Fecal proteome of gnotobiotic control mice colonized with Bacteroides caecimuris alone (rows 1–213 of 3207)

Germ-free mice without the intestinal epithelial deletion of the mitochondrial chaperone Hsp60 were colonized with a single bacterium, Bacteroides caecimuris, and their feces were analysed by metaproteomics. Proteins were assigned to the mouse host or to the bacterium. Host proteins in feces come from intestinal and pancreatic secretions, mucus and shed epithelial cells.

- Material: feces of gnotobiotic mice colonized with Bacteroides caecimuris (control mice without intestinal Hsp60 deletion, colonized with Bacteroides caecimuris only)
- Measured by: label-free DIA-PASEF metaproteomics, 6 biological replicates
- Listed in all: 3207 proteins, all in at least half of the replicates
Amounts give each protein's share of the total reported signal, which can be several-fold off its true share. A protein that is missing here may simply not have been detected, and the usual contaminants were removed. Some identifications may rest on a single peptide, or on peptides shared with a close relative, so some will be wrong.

Gene	Protein name	Matched species	Share (%)
Zg16	Zymogen granule membrane protein 16	Mus musculus	1.5
Iap	Intestinal-type alkaline phosphatase	Mus musculus	1.3
A4V03_07985	DUF4465 domain-containing protein	Bacteroides caecimuris	1.1
gap	Glyceraldehyde-3-phosphate dehydrogenase	Bacteroides caecimuris	1.1
Prss2	Anionic trypsin-2	Mus musculus	0.87
Anpep	Aminopeptidase N	Mus musculus	0.84
A4V03_06665	Porin	Bacteroides caecimuris	0.76
A4V03_06290	ISAs1 family transposase	Bacteroides caecimuris	0.74
A4V03_13405	Flagellar motor protein MotA	Bacteroides caecimuris	0.71
tuf	Elongation factor Tu	Bacteroides caecimuris	0.7
xylA	Xylose isomerase	Bacteroides caecimuris	0.7
Sod1	Superoxide dismutase [Cu-Zn]	Mus musculus	0.69
Dmbt1	Scavenger receptor cysteine-rich domain-containing protein DMBT1	Mus musculus	0.68
Cela3b	Chymotrypsin-like elastase family member 3B	Mus musculus	0.67
Chia	Acidic mammalian chitinase	Mus musculus	0.66
A4V03_00215	RagB/SusD family nutrient uptake outer membrane protein	Bacteroides caecimuris	0.65
pckA	Phosphoenolpyruvate carboxykinase (ATP)	Bacteroides caecimuris	0.62
A4V03_07995	DUF4971 domain-containing protein	Bacteroides caecimuris	0.61
A4V03_13125	Glutamate dehydrogenase	Bacteroides caecimuris	0.58
A4V03_13880	DUF1080 domain-containing protein	Bacteroides caecimuris	0.57
Ca6	Carbonic anhydrase 6	Mus musculus	0.54
A4V03_05935	Reverse rubrerythrin	Bacteroides caecimuris	0.53
Lypd8	Ly6/PLAUR domain-containing protein 8	Mus musculus	0.5
Cela2a	Chymotrypsin-like elastase family member 2A	Mus musculus	0.49
A4V03_17410	Uncharacterized protein	Bacteroides caecimuris	0.49
A4V03_15615	Malate dehydrogenase	Bacteroides caecimuris	0.48
Naaladl1	Aminopeptidase NAALADL1	Mus musculus	0.48
Igkc	Immunoglobulin kappa constant	Mus musculus	0.47
Gp2	Pancreatic secretory granule membrane major glycoprotein GP2	Mus musculus	0.47
A4V03_00220	SusC/RagA family protein	Bacteroides caecimuris	0.45
A4V03_07990	Cell surface protein	Bacteroides caecimuris	0.44
A4V03_02120	MFS transporter	Bacteroides caecimuris	0.43
A4V03_12210	Alpha-N-arabinofuranosidase	Bacteroides caecimuris	0.42
Cuzd1	CUB and zona pellucida-like domain-containing protein 1	Mus musculus	0.4
Selenbp1	Methanethiol oxidase	Mus musculus	0.4
A4V03_00210	SusC/RagA family TonB-linked outer membrane protein	Bacteroides caecimuris	0.39
A4V03_05775	NIF system FeS cluster assembly NifU N-terminal domain-containing protein	Bacteroides caecimuris	0.39
Jchain	Immunoglobulin J chain	Mus musculus	0.39
Itln1	Intelectin-1a	Mus musculus	0.39
A4V03_05770	GGGtGRT protein	Bacteroides caecimuris	0.38
A4V03_12630	2,6-beta-D-fructofuranosidase	Bacteroides caecimuris	0.38
A4V03_10185	Uncharacterized protein	Bacteroides caecimuris	0.38
Cdh17	Cadherin-17	Mus musculus	0.38
A4V03_01715	RagB/SusD family nutrient uptake outer membrane protein	Bacteroides caecimuris	0.37
Muc2	Mucin-2	Mus musculus	0.37
sdhA	succinate dehydrogenase	Bacteroides caecimuris	0.36
Clca1	Calcium-activated chloride channel regulator 1	Mus musculus	0.36
Klk1	Kallikrein-1	Mus musculus	0.36
A4V03_12640	SusC/RagA family TonB-linked outer membrane protein	Bacteroides caecimuris	0.36
Clca4a	Calcium-activated chloride channel regulator 4A	Mus musculus	0.36
A4V03_01485	Outer membrane protein beta-barrel domain-containing protein	Bacteroides caecimuris	0.36
mdh	Malate dehydrogenase	Bacteroides caecimuris	0.35
A4V03_10190	P-II family nitrogen regulator	Bacteroides caecimuris	0.35
A4V03_10200	Glutamine synthetase type III	Bacteroides caecimuris	0.35
A4V03_01710	SusC/RagA family TonB-linked outer membrane protein	Bacteroides caecimuris	0.35
Tspan8	Tetraspanin-8	Mus musculus	0.34
Ctrb1	Chymotrypsinogen B	Mus musculus	0.34
A4V03_14280	RagB/SusD family nutrient uptake outer membrane protein	Bacteroides caecimuris	0.34
A4V03_13885	Oxidoreductase	Bacteroides caecimuris	0.33
A4V03_00225	RagB/SusD family nutrient uptake outer membrane protein	Bacteroides caecimuris	0.33
Serpinb6	Serpin B6	Mus musculus	0.33
Tmem260	Protein O-mannosyl-transferase TMEM260	Mus musculus	0.32
A4V03_14320	SusC/RagA family TonB-linked outer membrane protein	Bacteroides caecimuris	0.32
rpsE	Small ribosomal subunit protein uS5	Bacteroides caecimuris	0.31
rplD	Large ribosomal subunit protein uL4	Bacteroides caecimuris	0.31
acpP	Acyl carrier protein	Bacteroides caecimuris	0.31
Mep1b	Meprin A subunit beta	Mus musculus	0.31
Ttr	Transthyretin	Mus musculus	0.3
A4V03_12445	Class II fructose-1,6-bisphosphate aldolase	Bacteroides caecimuris	0.3
Leg1	Protein LEG1 homolog	Mus musculus	0.29
Sh3d21	SH3 domain-containing protein 21	Mus musculus	0.29
A4V03_02750	Uncharacterized protein	Bacteroides caecimuris	0.29
kduI	4-deoxy-L-threo-5-hexosulose-uronate ketol-isomerase	Bacteroides caecimuris	0.29
Krt18/Krt13/Krt19/…	Keratin, type I cytoskeletal 18	Mus musculus	0.29
Amy2a5	Pancreatic alpha-amylase 2a5	Mus musculus	0.28
uxaC	Uronate isomerase	Bacteroides caecimuris	0.27
A4V03_00925	Alpha-mannosidase	Bacteroides caecimuris	0.26
Cdhr2	Cadherin-related family member 2	Mus musculus	0.26
Defa20	Alpha-defensin 20	Mus musculus	0.26
A4V03_06545	Aldose 1-epimerase	Bacteroides caecimuris	0.26
A4V03_01455	Uncharacterized protein	Bacteroides caecimuris	0.26
asnB	asparagine synthase (glutamine-hydrolyzing)	Bacteroides caecimuris	0.26
Ace	Angiotensin-converting enzyme	Mus musculus	0.25
tpiA	Triosephosphate isomerase	Bacteroides caecimuris	0.25
A4V03_00235	endo-1,4-beta-xylanase	Bacteroides caecimuris	0.25
A4V03_17915	beta-glucosidase	Bacteroides caecimuris	0.25
A4V03_17830	Succinate dehydrogenase	Bacteroides caecimuris	0.25
P01878	Ig alpha chain C region	Mus musculus	0.24
Ace2	Angiotensin-converting enzyme 2	Mus musculus	0.24
Mme	Neprilysin	Mus musculus	0.24
Alb	Albumin	Mus musculus	0.23
rpsH	Small ribosomal subunit protein uS8	Bacteroides caecimuris	0.23
A4V03_18045	SusC/RagA family protein	Bacteroides caecimuris	0.23
serC	Phosphoserine aminotransferase	Bacteroides caecimuris	0.23
Asah2	Neutral ceramidase	Mus musculus	0.22
A4V03_12595	Pyruvate:ferredoxin (Flavodoxin) oxidoreductase	Bacteroides caecimuris	0.22
A4V03_13180	DUF5018 domain-containing protein	Bacteroides caecimuris	0.22
A4V03_05785	DUF1735 domain-containing protein	Bacteroides caecimuris	0.22
pgk	Phosphoglycerate kinase	Bacteroides caecimuris	0.22
Dpp4	Dipeptidyl peptidase 4	Mus musculus	0.21
A4V03_14295	Uncharacterized protein	Bacteroides caecimuris	0.21
A4V03_14285	SusC/RagA family TonB-linked outer membrane protein	Bacteroides caecimuris	0.21
A4V03_18530	SusC/RagA family protein	Bacteroides caecimuris	0.21
A4V03_17905	SusD/RagB family nutrient-binding outer membrane lipoprotein	Bacteroides caecimuris	0.21
A4V03_00565	beta-N-acetylhexosaminidase	Bacteroides caecimuris	0.2
A4V03_14325	SusD/RagB family nutrient-binding outer membrane lipoprotein	Bacteroides caecimuris	0.2
Cldn7	Claudin-7	Mus musculus	0.2
A4V03_10155	Glutamate synthase [NADPH] large chain	Bacteroides caecimuris	0.2
rplV	Large ribosomal subunit protein uL22	Bacteroides caecimuris	0.19
rplB	Large ribosomal subunit protein uL2	Bacteroides caecimuris	0.19
Cdh1	Cadherin-1	Mus musculus	0.19
A4V03_14300	SusD/RagB family nutrient-binding outer membrane lipoprotein	Bacteroides caecimuris	0.19
A4V03_01930	NigD-like C-terminal domain-containing protein	Bacteroides caecimuris	0.19
A4V03_19060	Beta-galactosidase	Bacteroides caecimuris	0.19
A4V03_14305	SusC/RagA family TonB-linked outer membrane protein	Bacteroides caecimuris	0.19
A4V03_11070	Ferritin	Bacteroides caecimuris	0.19
A4V03_17900	SusC/RagA family protein	Bacteroides caecimuris	0.19
Pigr	Polymeric immunoglobulin receptor	Mus musculus	0.19
Defa1/Defa2/Defa3/…	Alpha-defensin 1	Mus musculus	0.18
rplY	Large ribosomal subunit protein bL25	Bacteroides caecimuris	0.18
A4V03_11580	Phosphoglucomutase	Bacteroides caecimuris	0.18
A4V03_14330	Uncharacterized protein	Bacteroides caecimuris	0.18
A4V03_15525	Glucokinase	Bacteroides caecimuris	0.18
A4V03_01975	Cytosol non-specific dipeptidase	Bacteroides caecimuris	0.18
rpsP	Small ribosomal subunit protein bS16	Bacteroides caecimuris	0.18
A4V03_00945	SusC/RagA family protein	Bacteroides caecimuris	0.18
A4V03_12635	RagB/SusD family nutrient uptake outer membrane protein	Bacteroides caecimuris	0.18
rplR	Large ribosomal subunit protein uL18	Bacteroides caecimuris	0.18
A4V03_00230	Adhesin	Bacteroides caecimuris	0.18
araA	L-arabinose isomerase	Bacteroides caecimuris	0.18
Pnlip	Pancreatic triacylglycerol lipase	Mus musculus	0.17
Nebl	Nebulette	Mus musculus	0.17
dapL	LL-diaminopimelate aminotransferase	Bacteroides caecimuris	0.17
rplO	Large ribosomal subunit protein uL15	Bacteroides caecimuris	0.17
Enpep	Glutamyl aminopeptidase	Mus musculus	0.17
A4V03_18515	DUF4987 domain-containing protein	Bacteroides caecimuris	0.17
A4V03_17910	Bacteroidetes PKD-like domain-containing protein	Bacteroides caecimuris	0.17
Enpp3	Ectonucleotide pyrophosphatase/phosphodiesterase family member 3	Mus musculus	0.17
secD	Multifunctional fusion protein	Bacteroides caecimuris	0.17
Tff2	Trefoil factor 2	Mus musculus	0.17
A4V03_13875	Sugar phosphate isomerase	Bacteroides caecimuris	0.17
Serpina3k/Serpina3m/Serpina3n	Serine protease inhibitor A3K	Mus musculus	0.17
A4V03_06505	transketolase	Bacteroides caecimuris	0.17
A4V03_00205	Glycoside hydrolase 43 family protein	Bacteroides caecimuris	0.17
rplI	Large ribosomal subunit protein bL9	Bacteroides caecimuris	0.17
ilvC	Ketol-acid reductoisomerase	Bacteroides caecimuris	0.17
A4V03_09865	Minor fimbrium subunit Mfa1 C-terminal domain-containing protein	Bacteroides caecimuris	0.17
A4V03_03070	Small ribosomal subunit protein bS1	Bacteroides caecimuris	0.16
A4V03_12135	Cytosol non-specific dipeptidase	Bacteroides caecimuris	0.16
rplL	Large ribosomal subunit protein bL12	Bacteroides caecimuris	0.16
gcvH	Glycine cleavage system H protein	Bacteroides caecimuris	0.16
A4V03_01275	Uncharacterized protein	Bacteroides caecimuris	0.16
rpsT	Small ribosomal subunit protein bS20	Bacteroides caecimuris	0.16
Anxa4	Annexin A4	Mus musculus	0.16
Xpnpep2	Xaa-Pro aminopeptidase 2	Mus musculus	0.16
Atp5mc2/Atp5mc3/Atp5mc1	ATP synthase F(0) complex subunit C2, mitochondrial	Mus musculus	0.16
gpmI	2,3-bisphosphoglycerate-independent phosphoglycerate mutase	Bacteroides caecimuris	0.16
rplA	Large ribosomal subunit protein uL1	Bacteroides caecimuris	0.16
Ubb/Ubc/Rps27a/…	Polyubiquitin-B	Mus musculus	0.15
Cpa1	Carboxypeptidase A1	Mus musculus	0.15
rpoA	DNA-directed RNA polymerase subunit alpha	Bacteroides caecimuris	0.15
P06330	Ig heavy chain V region AC38 205.12	Mus musculus	0.15
Dpep1	Dipeptidase 1	Mus musculus	0.15
A4V03_13930	Elongation factor G	Bacteroides caecimuris	0.15
Cs	Citrate synthase, mitochondrial	Mus musculus	0.15
fusA	Elongation factor G	Bacteroides caecimuris	0.14
groEL	Chaperonin GroEL	Bacteroides caecimuris	0.14
A4V03_00170	Glycoside hydrolase	Bacteroides caecimuris	0.14
galK	Galactokinase	Bacteroides caecimuris	0.14
rpsB	Small ribosomal subunit protein uS2	Bacteroides caecimuris	0.14
Ada	Adenosine deaminase	Mus musculus	0.14
Pnliprp2	Pancreatic lipase-related protein 2	Mus musculus	0.14
A4V03_11465	DUF4465 domain-containing protein	Bacteroides caecimuris	0.14
deoC	Deoxyribose-phosphate aldolase	Bacteroides caecimuris	0.14
A4V03_15635	Porin family protein	Bacteroides caecimuris	0.14
Clps	Colipase	Mus musculus	0.14
A4V03_02910	Peptidase M16	Bacteroides caecimuris	0.14
rplM	Large ribosomal subunit protein uL13	Bacteroides caecimuris	0.13
Actbl2	Beta-actin-like protein 2	Mus musculus	0.13
Lap3	Cytosol aminopeptidase	Mus musculus	0.13
A4V03_00175	Glycoside hydrolase	Bacteroides caecimuris	0.13
Cdhr5	Cadherin-related family member 5	Mus musculus	0.13
A4V03_01055	Peptidase M13	Bacteroides caecimuris	0.13
A4V03_13235	Glutamate dehydrogenase	Bacteroides caecimuris	0.13
A4V03_13920	DNA-binding response regulator	Bacteroides caecimuris	0.13
A4V03_09520	PorT family protein	Bacteroides caecimuris	0.13
Cela1	Chymotrypsin-like elastase family member 1	Mus musculus	0.13
A4V03_18525	SusD-like N-terminal domain-containing protein	Bacteroides caecimuris	0.12
guaB	Inosine-5'-monophosphate dehydrogenase	Bacteroides caecimuris	0.12
A4V03_12660	Aminopeptidase	Bacteroides caecimuris	0.12
Pepd	Xaa-Pro dipeptidase	Mus musculus	0.12
kbl	2-amino-3-ketobutyrate coenzyme A ligase	Bacteroides caecimuris	0.12
rplQ	Large ribosomal subunit protein bL17	Bacteroides caecimuris	0.12
rplS	Large ribosomal subunit protein bL19	Bacteroides caecimuris	0.12
A4V03_10195	Ammonium transporter	Bacteroides caecimuris	0.12
A4V03_14290	Lipid-binding hydrolase	Bacteroides caecimuris	0.12
A4V03_10770	Uncharacterized protein	Bacteroides caecimuris	0.12
rplU	Large ribosomal subunit protein bL21	Bacteroides caecimuris	0.12
A4V03_12700	Acyl-CoA dehydrogenase	Bacteroides caecimuris	0.12
A4V03_15460	DUF5003 domain-containing protein	Bacteroides caecimuris	0.11
A4V03_17895	1,3-beta-glucanase	Bacteroides caecimuris	0.11
A4V03_00185	Glycoside hydrolase 43 family protein	Bacteroides caecimuris	0.11
A4V03_12560	Outer membrane protein beta-barrel domain-containing protein	Bacteroides caecimuris	0.11
A4V03_02845	4-alpha-glucanotransferase	Bacteroides caecimuris	0.11
A4V03_10010	DUF3078 domain-containing protein	Bacteroides caecimuris	0.11
groES	Co-chaperonin GroES	Bacteroides caecimuris	0.11
A4V03_10815	Deoxyribonuclease HsdR	Bacteroides caecimuris	0.11
Amy1/Amy2a5	Alpha-amylase 1	Mus musculus	0.11
H4c1	Histone H4	Mus musculus	0.11
A4V03_05965	Anaerobic sulfatase maturase	Bacteroides caecimuris	0.11
A4V03_14265	Fumarate hydratase class I	Bacteroides caecimuris	0.11
A4V03_12215	Beta-xylanase	Bacteroides caecimuris	0.11
A4V03_16165	Six-hairpin glycosidase	Bacteroides caecimuris	0.11

Host secretory and brush-border proteins such as Zg16, intestinal alkaline phosphatase, aminopeptidase N, pancreatic proteases and mucus components (Muc2, Clca1) rank near the top. They sit alongside Bacteroides nutrient-uptake machinery of the SusC/SusD type and central metabolic enzymes. The pancreatic proteins reflect normal digestive secretions reaching the gut lumen.